# tusc5a (Trafficking regulator of GLUT4 (SLC2A4) 1a), Danio rerio [E7F6S5]

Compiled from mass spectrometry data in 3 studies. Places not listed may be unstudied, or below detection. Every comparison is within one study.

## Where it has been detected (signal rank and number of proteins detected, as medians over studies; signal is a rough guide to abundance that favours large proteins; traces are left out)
- larva [rank 2100 of 6000 (1 study)]
- embryo [rank 4500 of 7700 (1 study)]
- larval trunk [rank 4000 of 5700 (1 study)]